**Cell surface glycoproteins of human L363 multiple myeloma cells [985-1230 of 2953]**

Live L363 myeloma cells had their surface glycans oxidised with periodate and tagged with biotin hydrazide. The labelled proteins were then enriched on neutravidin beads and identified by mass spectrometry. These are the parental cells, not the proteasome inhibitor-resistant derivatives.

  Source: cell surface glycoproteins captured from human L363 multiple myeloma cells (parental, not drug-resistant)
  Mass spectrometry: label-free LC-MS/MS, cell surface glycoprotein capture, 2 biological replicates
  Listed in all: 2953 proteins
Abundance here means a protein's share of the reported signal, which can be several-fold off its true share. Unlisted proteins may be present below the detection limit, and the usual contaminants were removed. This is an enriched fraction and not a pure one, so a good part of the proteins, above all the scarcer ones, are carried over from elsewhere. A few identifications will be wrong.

| Symbol | Name | Abundance (ppm) | Found in | Annotated in |
| --- | --- | --- | --- | --- |
| TXNL1 | Thioredoxin-like protein 1 | 83 | 2/2 | cytoplasm and nucleus |
| DIAPH1 | Protein diaphanous homolog 1 | 83 | 2/2 | cell membrane and cell projection |
| ITGB5 | Integrin beta-5 | 83 | 2/2 | cell membrane |
| PNN | Pinin | 82 | 2/2 | nucleus and cell junction |
| CLPX | ATP-dependent clpX-like chaperone, mitochondrial | 82 | 2/2 | mitochondrion |
| ST13/ST13P4/ST13P5 | Hsc70-interacting protein | 82 | 2/2 | cytoplasm |
| PGM1 | Phosphoglucomutase-1 | 82 | 2/2 | cytoplasm |
| ZC3HAV1 | Zinc finger CCCH-type antiviral protein 1 | 82 | 2/2 | cytoplasm and nucleus |
| COQ8A | Atypical kinase COQ8A, mitochondrial | 81 | 2/2 | mitochondrion |
| MTREX | Exosome RNA helicase MTR4 | 81 | 2/2 | nucleus and nucleoplasm |
| COPE | Coatomer subunit epsilon | 81 | 2/2 | cytoplasm and Golgi |
| TOMM22 | Mitochondrial import receptor subunit TOM22 homolog | 81 | 2/2 | mitochondrion |
| UBR5 | E3 ubiquitin-protein ligase UBR5 | 81 | 2/2 | nucleus and cytoplasm |
| CTBP1 | C-terminal-binding protein 1 | 81 | 2/2 | cytoplasm and nucleus |
| ABCF1 | ATP-binding cassette sub-family F member 1 | 81 | 2/2 | cytoplasm and nucleus |
| FAR1 | Fatty acyl-CoA reductase 1 | 81 | 2/2 | peroxisome |
| INPP4A | Inositol polyphosphate-4-phosphatase type I A | 81 | 1/2 | early endosome membrane and recycling endosome membrane |
| PDHB | Pyruvate dehydrogenase E1 component subunit beta, mitochondrial | 81 | 2/2 | mitochondrion |
| GBF1 | Golgi-specific brefeldin A-resistance guanine nucleotide exchange factor 1 | 80 | 2/2 | Golgi and endoplasmic reticulum |
| GMPS | GMP synthase [glutamine-hydrolyzing] | 80 | 2/2 | cytoplasm and cytosol |
| PRDX6 | Peroxiredoxin-6 | 80 | 2/2 | cytoplasm and lysosome |
| CCR1 | C-C chemokine receptor type 1 | 80 | 2/2 | cell membrane |
| MCAM | Cell surface glycoprotein MUC18 | 80 | 2/2 | membrane |
| DDX18 | ATP-dependent RNA helicase DDX18 | 80 | 2/2 | nucleus and nucleolus |
| RNH1 | Ribonuclease inhibitor | 80 | 2/2 | cytoplasm and nucleus |
| SART3 | Spliceosome associated factor 3, U4/U6 recycling protein | 80 | 2/2 | nucleus and nucleoplasm |
| PTCD3 | Small ribosomal subunit protein mS39 | 80 | 2/2 | mitochondrion |
| DDX19A | ATP-dependent RNA helicase DDX19A | 80 | 2/2 | cytoplasm and nucleus |
| LMNA | Prelamin-A/C | 80 | 2/2 | nucleus and nucleoplasm |
| GATD3 | Glutamine amidotransferase-like class 1 domain-containing protein 3, mitochondrial | 80 | 2/2 | mitochondrion |
| MESD | LRP chaperone MESD | 79 | 2/2 | endoplasmic reticulum |
| UMPS | Uridine 5'-monophosphate synthase | 79 | 2/2 |  |
| OTUB1 | Ubiquitin thioesterase OTUB1 | 79 | 2/2 | cytoplasm |
| SF3A1 | Splicing factor 3A subunit 1 | 79 | 2/2 | nucleus |
| GOLM1 | Golgi membrane protein 1 | 79 | 2/2 | Golgi |
| GNG7 | Guanine nucleotide-binding protein G(I)/G(S)/G(O) subunit gamma-7 | 79 | 2/2 | cell membrane |
| ACSL3 | Fatty acid CoA ligase Acsl3 | 79 | 2/2 | mitochondrion and peroxisome |
| RPLP1 | Large ribosomal subunit protein P1 | 78 | 2/2 |  |
| SFXN4 | Sideroflexin-4 | 78 | 2/2 | mitochondrion |
| CTSC | Dipeptidyl peptidase 1 | 78 | 2/2 | lysosome |
| POGZ | Pogo transposable element with ZNF domain | 78 | 2/2 | nucleus and chromosome |
| SDF2L1 | Stromal cell-derived factor 2-like protein 1 | 78 | 2/2 | endoplasmic reticulum |
| TMEM205 | Transmembrane protein 205 | 78 | 2/2 | membrane |
| NAP1L4 | Nucleosome assembly protein 1-like 4 | 78 | 2/2 | nucleus and cytoplasm |
| CHRM3 | Muscarinic acetylcholine receptor M3 | 77 | 2/2 | cell membrane and postsynaptic cell membrane |
| EFNB1 | Ephrin-B1 | 77 | 2/2 | cell membrane and membrane raft |
| MYDGF | Myeloid-derived growth factor | 77 | 2/2 | secreted and endoplasmic reticulum |
| MAN1B1 | Endoplasmic reticulum mannosyl-oligosaccharide 1,2-alpha-mannosidase | 77 | 2/2 | endoplasmic reticulum |
| OAS2 | 2'-5'-oligoadenylate synthase 2 | 77 | 2/2 | cytoplasm and perinuclear region |
| DHX30 | ATP-dependent RNA helicase DHX30 | 77 | 2/2 | cytoplasm and mitochondrion |
| TAPBP | Tapasin | 77 | 2/2 | endoplasmic reticulum |
| ATP6V1H | V-type proton ATPase subunit H | 77 | 2/2 | cytoplasmic vesicle and clathrin-coated vesicle membrane |
| DHX37 | Probable ATP-dependent RNA helicase DHX37 | 77 | 2/2 | nucleus and nucleolus |
| HNRNPH2 | Heterogeneous nuclear ribonucleoprotein H2 | 76 | 2/2 | nucleus and nucleoplasm |
| IKBIP | Inhibitor of nuclear factor kappa-B kinase-interacting protein | 76 | 2/2 | endoplasmic reticulum |
| TEX10 | Testis-expressed protein 10 | 76 | 2/2 | nucleus and nucleoplasm |
| PARK7 | Parkinson disease protein 7 | 76 | 2/2 | cell membrane and cytoplasm |
| RBM15 | RNA-binding protein 15 | 76 | 2/2 | nucleus and nucleoplasm |
| ITCH | E3 ubiquitin-protein ligase Itchy homolog | 75 | 2/2 | cell membrane and cytoplasm |
| SLC35E1 | Solute carrier family 35 member E1 | 75 | 2/2 | membrane |
| TUBGCP2 | Gamma-tubulin complex component 2 | 75 | 2/2 | cytoplasm and cytoskeleton |
| EIF2B4 | Translation initiation factor eIF2B subunit delta | 75 | 2/2 | cytoplasm and cytosol |
| CORO1A | Coronin-1A | 75 | 2/2 | cytoplasm and cytoskeleton |
| USP7 | Ubiquitin carboxyl-terminal hydrolase 7 | 75 | 2/2 | nucleus and cytoplasm |
| MRPL9 | Large ribosomal subunit protein bL9m | 75 | 2/2 | mitochondrion |
| RPS29 | Small ribosomal subunit protein uS14 | 74 | 2/2 | cytoplasm and cytosol |
| SQSTM1 | Sequestosome-1 | 74 | 2/2 | cytoplasmic vesicle and autophagosome |
| GPAA1 | GPI-anchor transamidase component GPAA1 | 74 | 2/2 | endoplasmic reticulum |
| WNT5A | Protein Wnt-5a | 74 | 2/2 | secreted and extracellular space |
| MSN | Moesin | 74 | 2/2 | cell membrane and cytoplasm |
| LAS1L | Ribosomal biogenesis protein LAS1L | 74 | 2/2 | nucleus and nucleolus |
| PLD3 | 5'-3' exonuclease PLD3 | 73 | 2/2 | endoplasmic reticulum and lysosome |
| MRPL24 | Large ribosomal subunit protein uL24m | 73 | 2/2 | mitochondrion |
| MGST1 | Microsomal glutathione S-transferase 1 | 73 | 2/2 | endoplasmic reticulum and mitochondrion |
| CLINT1 | Clathrin interactor 1 | 73 | 2/2 | cytoplasm and perinuclear region |
| PCYOX1 | Prenylcysteine oxidase 1 | 73 | 2/2 | lysosome |
| CUL4A | Cullin-4A | 73 | 2/2 |  |
| MMS19 | MMS19 nucleotide excision repair protein homolog | 73 | 2/2 | nucleus and cytoplasm |
| SUGP2 | SURP and G-patch domain-containing protein 2 | 73 | 2/2 | nucleus |
| ALDH1L1 | Cytosolic 10-formyltetrahydrofolate dehydrogenase | 72 | 2/2 | cytoplasm and cytosol |
| CARM1 | Histone-arginine methyltransferase CARM1 | 72 | 2/2 | nucleus and cytoplasm |
| MRPS34 | Small ribosomal subunit protein mS34 | 72 | 2/2 | mitochondrion |
| MRPL4 | Large ribosomal subunit protein uL4m | 72 | 2/2 | mitochondrion |
| RAD21 | Double-strand-break repair protein rad21 homolog | 72 | 2/2 | nucleus and chromosome |
| ZC3H18 | Zinc finger CCCH domain-containing protein 18 | 72 | 2/2 | nucleus |
| RHOT2 | Mitochondrial Rho GTPase 2 | 72 | 2/2 | mitochondrion |
| GLA | Alpha-galactosidase A | 72 | 2/2 | lysosome |
| NCAPH | Condensin complex subunit 2 | 72 | 2/2 | nucleus and cytoplasm |
| NAP1L1 | Nucleosome assembly protein 1-like 1 | 72 | 2/2 | nucleus and melanosome |
| MRPL3 | Large ribosomal subunit protein uL3m | 72 | 2/2 | mitochondrion |
| RPL23A | Large ribosomal subunit protein uL23 | 71 | 2/2 | cytoplasm and nucleus |
| TMEM214 | Transmembrane protein 214 | 71 | 2/2 | endoplasmic reticulum |
| HNRNPAB | Heterogeneous nuclear ribonucleoprotein A/B | 71 | 2/2 | nucleus and cytoplasm |
| DDX6 | Probable ATP-dependent RNA helicase DDX6 | 71 | 2/2 | cytoplasm and p-body |
| SUB1 | Activated RNA polymerase II transcriptional coactivator p15 | 71 | 2/2 | nucleus |
| DDX41 | Probable ATP-dependent RNA helicase DDX41 | 71 | 2/2 | nucleus and cytoplasm |
| TRIM25 | E3 ubiquitin/ISG15 ligase TRIM25 | 71 | 2/2 | cytoplasm and stress granule |
| CCAR1 | Cell division cycle and apoptosis regulator protein 1 | 70 | 2/2 | cytoplasm and perinuclear region |
| TARS2 | Threonine--tRNA ligase, mitochondrial | 70 | 2/2 | mitochondrion |
| TNFRSF17 | Tumor necrosis factor receptor superfamily member 17 | 70 | 2/2 | cell membrane and endomembrane system |
| POLRMT | DNA-directed RNA polymerase, mitochondrial | 70 | 2/2 | mitochondrion |
| COPG2 | Coatomer subunit gamma-2 | 70 | 2/2 | cytoplasm and cytosol |
| HLA-E | HLA class I histocompatibility antigen, alpha chain E | 70 | 2/2 | cell membrane and Golgi |
| RPS27L | Ribosomal protein eS27-like | 70 | 2/2 |  |
| GAS6 | Growth arrest-specific protein 6 | 70 | 2/2 | secreted |
| ITGA8 | Integrin alpha-8 | 69 | 2/2 | membrane and cell membrane |
| NDUFB9 | NADH dehydrogenase [ubiquinone] 1 beta subcomplex subunit 9 | 69 | 2/2 | mitochondrion |
| BTN3A1 | Butyrophilin subfamily 3 member A1 | 69 | 2/2 | cell membrane |
| SPTLC1 | Serine palmitoyltransferase 1 | 69 | 2/2 | endoplasmic reticulum |
| MRE11 | Double-strand break repair protein MRE11 | 69 | 2/2 | nucleus and chromosome |
| IKZF3 | Zinc finger protein Aiolos | 69 | 2/2 | nucleus and cytoplasm |
| TOMM40 | Mitochondrial import receptor subunit TOM40 homolog | 69 | 2/2 | mitochondrion |
| NIPSNAP2 | Protein NipSnap homolog 2 | 69 | 2/2 | mitochondrion |
| LSS | Lanosterol synthase | 68 | 2/2 | endoplasmic reticulum |
| ACAD9 | Complex I assembly factor ACAD9, mitochondrial | 68 | 2/2 | mitochondrion |
| EP400 | E1A-binding protein p400 | 68 | 2/2 | nucleus |
| AKAP8 | A-kinase anchor protein 8 | 68 | 2/2 | nucleus and nucleolus |
| CSDE1 | Cold shock domain-containing protein E1 | 68 | 2/2 | cytoplasm and stress granule |
| PGAM1/PGAM2 | Phosphoglycerate mutase 1 | 68 | 2/2 |  |
| SLIRP | SRA stem-loop-interacting RNA-binding protein, mitochondrial | 68 | 2/2 | mitochondrion and nucleus |
| RAP2B/RAP2A | Ras-related protein Rap-2b | 68 | 2/2 | recycling endosome membrane |
| PPP2R2A | Serine/threonine-protein phosphatase 2A 55 kDa regulatory subunit B alpha isoform | 68 | 2/2 |  |
| ATP13A3 | Polyamine-transporting ATPase 13A3 | 68 | 2/2 | recycling endosome membrane and early endosome membrane |
| MRPS22 | Small ribosomal subunit protein mS22 | 68 | 2/2 | mitochondrion |
| PRMT5 | Protein arginine N-methyltransferase 5 | 68 | 2/2 | cytoplasm and nucleus |
| COQ5 | 2-methoxy-6-polyprenyl-1,4-benzoquinol methylase, mitochondrial | 68 | 2/2 | mitochondrion |
| ARFGEF2 | Brefeldin A-inhibited guanine nucleotide-exchange protein 2 | 68 | 2/2 | cytoplasm and membrane |
| SEC22B | Vesicle-trafficking protein SEC22b | 67 | 2/2 | endoplasmic reticulum and Golgi |
| SMPDL3B | Acid sphingomyelinase-like phosphodiesterase 3b | 67 | 2/2 | secreted and cell membrane |
| RAB27A | Ras-related protein Rab-27A | 67 | 2/2 | membrane and melanosome |
| SLC25A24 | Mitochondrial adenyl nucleotide antiporter SLC25A24 | 67 | 2/2 | mitochondrion |
| ABCF3 | ATP-binding cassette sub-family F member 3 | 66 | 2/2 |  |
| LRP6 | Low-density lipoprotein receptor-related protein 6 | 66 | 2/2 | cell membrane and endoplasmic reticulum |
| CDC42 | Cell division control protein 42 homolog | 66 | 2/2 | cell membrane and cytoplasm |
| GSTK1 | Glutathione S-transferase kappa 1 | 66 | 2/2 | peroxisome |
| EHBP1L1 | EH domain-binding protein 1-like protein 1 | 66 | 2/2 | endosome |
| RFC1 | Replication factor C subunit 1 | 66 | 2/2 | nucleus |
| TTYH3 | Protein tweety homolog 3 | 66 | 2/2 | cell membrane |
| XAB2 | Pre-mRNA-splicing factor SYF1 | 65 | 2/2 | nucleus |
| NSDHL | Sterol-4-alpha-carboxylate 3-dehydrogenase, decarboxylating | 65 | 2/2 | endoplasmic reticulum and lipid droplet |
| CHAMP1 | Chromosome alignment-maintaining phosphoprotein 1 | 65 | 2/2 | nucleus and chromosome |
| PSMA7/PSMA8 | Proteasome subunit alpha type-7 | 65 | 2/2 | cytoplasm and nucleus |
| LMF2 | Lipase maturation factor 2 | 65 | 2/2 | endoplasmic reticulum |
| GSPT1 | Eukaryotic peptide chain release factor GTP-binding subunit ERF3A | 65 | 2/2 |  |
| BUB3 | Mitotic checkpoint protein BUB3 | 65 | 2/2 | nucleus and chromosome |
| AGPAT5 | 1-acyl-sn-glycerol-3-phosphate acyltransferase epsilon | 64 | 2/2 | endoplasmic reticulum and nucleus |
| P2RY8 | S-geranylgeranyl-glutathione receptor P2RY8 | 64 | 2/2 | cell membrane |
| CYB5R1 | NADH-cytochrome b5 reductase 1 | 64 | 2/2 | membrane |
| KIAA2013 | Uncharacterized protein KIAA2013 | 64 | 2/2 | membrane |
| PHF6 | PHD finger protein 6 | 64 | 2/2 | nucleus and nucleolus |
| GLT8D1 | Glycosyltransferase 8 domain-containing protein 1 | 63 | 2/2 | membrane |
| AP1M1 | AP-1 complex subunit mu-1 | 63 | 2/2 | Golgi and cytoplasmic vesicle |
| PPP2CA/PPP2CB | Serine/threonine-protein phosphatase 2A catalytic subunit alpha isoform | 63 | 2/2 | cytoplasm and nucleus |
| CSNK2A1/CSNK2A3 | Casein kinase II subunit alpha | 63 | 2/2 | nucleus |
| DNAJA2 | DnaJ homolog subfamily A member 2 | 63 | 2/2 | membrane |
| NOLC1 | Nucleolar and coiled-body phosphoprotein 1 | 63 | 2/2 | nucleus and nucleolus |
| DPY19L1 | Protein C-mannosyl-transferase DPY19L1 | 63 | 2/2 | endoplasmic reticulum |
| TSPAN4 | Tetraspanin-4 | 63 | 2/2 | cell membrane |
| RTN4 | Reticulon-4 | 63 | 2/2 | endoplasmic reticulum and cell membrane |
| MRPL44 | Large ribosomal subunit protein mL44 | 63 | 2/2 | mitochondrion |
| PIK3R4 | Phosphoinositide 3-kinase regulatory subunit 4 | 63 | 2/2 | late endosome and cytoplasmic vesicle |
| ACSL4 | Long-chain-fatty-acid--CoA ligase 4 | 63 | 2/2 | mitochondrion and peroxisome |
| ETF1 | Eukaryotic peptide chain release factor subunit 1 | 63 | 2/2 | cytoplasm |
| GCDH | Glutaryl-CoA dehydrogenase, mitochondrial | 63 | 2/2 | mitochondrion |
| RAB21 | Ras-related protein Rab-21 | 63 | 2/2 | endoplasmic reticulum and Golgi |
| MAIP1 | m-AAA protease-interacting protein 1, mitochondrial | 62 | 2/2 | mitochondrion |
| TMX2 | Thioredoxin-related transmembrane protein 2 | 62 | 2/2 | endoplasmic reticulum and mitochondrion |
| PGRMC2 | Membrane-associated progesterone receptor component 2 | 62 | 2/2 | membrane and nucleus |
| SNX2 | Sorting nexin-2 | 62 | 2/2 | early endosome membrane and cell projection |
| MYL12A/MYL12B/MYL9 | Myosin regulatory light chain 12A | 62 | 2/2 |  |
| TKT | Transketolase | 62 | 2/2 |  |
| SMARCC2 | SWI/SNF complex subunit SMARCC2 | 62 | 2/2 | nucleus |
| JAK1 | Tyrosine-protein kinase JAK1 | 62 | 2/2 | endomembrane system |
| CCAR2 | Cell cycle and apoptosis regulator protein 2 | 62 | 2/2 | nucleus and cytoplasm |
| PODXL2 | Podocalyxin-like protein 2 | 62 | 2/2 | membrane |
| TRPM7 | Transient receptor potential cation channel subfamily M member 7 | 62 | 2/2 | cell membrane and cytoplasmic vesicle membrane |
| PLS3 | Plastin-3 | 62 | 2/2 | cytoplasm |
| TUBGCP3 | Gamma-tubulin complex component 3 | 62 | 2/2 | cytoplasm and cytoskeleton |
| SLC43A1 | Large neutral amino acids transporter small subunit 3 | 62 | 2/2 | cell membrane and apical cell membrane |
| ATM | Serine-protein kinase ATM | 61 | 2/2 | nucleus and cytoplasmic vesicle |
| DNAJC10 | DnaJ homolog subfamily C member 10 | 61 | 2/2 | endoplasmic reticulum |
| ERLIN1 | Erlin-1 | 61 | 2/2 | endoplasmic reticulum |
| ACP1 | Low molecular weight phosphotyrosine protein phosphatase | 61 | 2/2 | cytoplasm |
| DDX20 | Probable ATP-dependent RNA helicase DDX20 | 61 | 2/2 | cytoplasm and nucleus |
| EARS2 | Nondiscriminating glutamyl-tRNA synthetase EARS2, mitochondrial | 61 | 2/2 | mitochondrion |
| MRPS15 | Small ribosomal subunit protein uS15m | 61 | 2/2 | mitochondrion |
| ECI1 | Enoyl-CoA delta isomerase 1, mitochondrial | 61 | 2/2 | mitochondrion |
| NRAS/HRAS | GTPase NRas | 61 | 2/2 | cell membrane and Golgi |
| SLC44A2 | Choline transporter-like protein 2 | 61 | 2/2 | cell membrane and mitochondrion |
| FEN1 | Flap endonuclease 1 | 60 | 2/2 | nucleus and nucleolus |
| MRPL21 | Large ribosomal subunit protein bL21m | 60 | 2/2 | mitochondrion |
| ABCB6 | ATP-binding cassette sub-family B member 6 | 60 | 2/2 | cell membrane and mitochondrion |
| DHRS7 | Dehydrogenase/reductase SDR family member 7 | 60 | 2/2 | endoplasmic reticulum |
| SCD | Stearoyl-CoA desaturase | 60 | 2/2 | endoplasmic reticulum |
| TIMM29 | Mitochondrial import inner membrane translocase subunit Tim29 | 60 | 2/2 | mitochondrion |
| DNAJA3 | DnaJ homolog subfamily A member 3, mitochondrial | 60 | 2/2 | mitochondrion and cytoplasm |
| NAA15 | N-alpha-acetyltransferase 15, NatA auxiliary subunit | 59 | 2/2 | cytoplasm and nucleus |
| USP5 | Ubiquitin carboxyl-terminal hydrolase 5 | 59 | 2/2 | cytoplasm and stress granule |
| PSMD7 | 26S proteasome non-ATPase regulatory subunit 7 | 59 | 2/2 |  |
| HIBADH | 3-hydroxyisobutyrate dehydrogenase, mitochondrial | 59 | 2/2 | mitochondrion |
| MFAP3 | Microfibril-associated glycoprotein 3 | 59 | 2/2 | cell membrane |
| BMPR2 | Bone morphogenetic protein receptor type-2 | 59 | 2/2 | cell membrane |
| AKAP8L | A-kinase anchor protein 8-like | 59 | 2/2 | nucleus and pml body |
| SLC37A4 | Glucose-6-phosphate exchanger SLC37A4 | 59 | 2/2 | endoplasmic reticulum |
| CAMK2D | Calcium/calmodulin-dependent protein kinase type II subunit delta | 59 | 2/2 | cell membrane and sarcolemma |
| ARHGAP4 | Rho GTPase-activating protein 4 | 59 | 2/2 | cytoplasm |
| BRD4 | Bromodomain-containing protein 4 | 58 | 2/2 | nucleus and chromosome |
| RANGAP1 | Ran GTPase-activating protein 1 | 58 | 2/2 | cytoplasm and nucleus |
| YTHDF2 | YTH domain-containing family protein 2 | 58 | 2/2 | cytoplasm and cytosol |
| MRPL13 | Large ribosomal subunit protein uL13m | 58 | 2/2 | mitochondrion |
| MRPS31 | Small ribosomal subunit protein mS31 | 58 | 2/2 | mitochondrion |
| POGLUT1 | Protein O-glucosyltransferase 1 | 58 | 2/2 | endoplasmic reticulum |
| M6PR | Cation-dependent mannose-6-phosphate receptor | 58 | 2/2 | lysosome |
| EFR3A | Protein EFR3 homolog A | 58 | 2/2 | cell membrane and cytoplasm |
| PTPRJ | Receptor-type tyrosine-protein phosphatase eta | 58 | 2/2 | cell membrane and cell projection |
| HDLBP | Vigilin | 58 | 2/2 | cytoplasm and nucleus |
| RPP30 | Ribonuclease P protein subunit p30 | 58 | 2/2 | nucleus and nucleolus |
| CBS | Cystathionine beta-synthase | 58 | 2/2 | cytoplasm and nucleus |
| MT-ND5 | NADH-ubiquinone oxidoreductase chain 5 | 57 | 2/2 | mitochondrion |
| ERH | Enhancer of rudimentary homolog | 57 | 2/2 | nucleus |
| ACTR2 | Actin-related protein 2 | 57 | 2/2 | cytoplasm and cytoskeleton |
| ILVBL | 2-hydroxyacyl-CoA lyase 2 | 57 | 2/2 | endoplasmic reticulum |
| GNE | Bifunctional UDP-N-acetylglucosamine 2-epimerase/N-acetylmannosamine kinase | 57 | 2/2 | cytoplasm and cytosol |
| ACOT9 | Acyl-coenzyme A thioesterase 9, mitochondrial | 57 | 2/2 | mitochondrion |
| USP14 | Ubiquitin carboxyl-terminal hydrolase 14 | 57 | 2/2 | cytoplasm and cell membrane |
| WASHC5 | WASH complex subunit 5 | 57 | 2/2 | cytoplasm and cytosol |
| GPR108 | Protein GPR108 | 57 | 2/2 | Golgi |
| DDX47 | Probable ATP-dependent RNA helicase DDX47 | 57 | 2/2 | nucleus and nucleolus |
| STAG2 | Cohesin subunit SA-2 | 57 | 2/2 | nucleus and chromosome |
| NUP188 | Nucleoporin NUP188 | 56 | 2/2 | nucleus and nuclear pore complex |
| OS9 | Protein OS-9 | 56 | 2/2 | endoplasmic reticulum |
| RTN3 | Reticulon-3 | 56 | 2/2 | endoplasmic reticulum and Golgi |
| MT-ND4 | NADH-ubiquinone oxidoreductase chain 4 | 56 | 2/2 | mitochondrion |
| KPNA2 | Importin subunit alpha-1 | 56 | 2/2 | cytoplasm and nucleus |
| RPL36A | Large ribosomal subunit protein eL42 | 56 | 2/2 | cytoplasm |
| DHRS7B | Dehydrogenase/reductase SDR family member 7B | 55 | 2/2 | endoplasmic reticulum |
| GTF3C1 | General transcription factor 3C polypeptide 1 | 55 | 2/2 | nucleus |
| SYPL1 | Synaptophysin-like protein 1 | 55 | 2/2 | cytoplasmic vesicle membrane and melanosome |
| MZB1 | Marginal zone B- and B1-cell-specific protein | 55 | 2/2 | endoplasmic reticulum and secreted |
| SPARC | SPARC | 55 | 2/2 | secreted and extracellular space |
| CD151 | CD151 antigen | 55 | 2/2 | cell membrane |
| HSPA13 | Heat shock 70 kDa protein 13 | 55 | 2/2 | microsome and endoplasmic reticulum |
| TNFRSF8 | Tumor necrosis factor receptor superfamily member 8 | 55 | 2/2 | cell membrane and cytoplasm |
| PNO1 | RNA-binding protein PNO1 | 55 | 2/2 | nucleus and nucleolus |
| IDH3G | Isocitrate dehydrogenase [NAD] subunit gamma, mitochondrial | 55 | 2/2 | mitochondrion |
| BDH1 | D-beta-hydroxybutyrate dehydrogenase, mitochondrial | 54 | 2/2 | mitochondrion |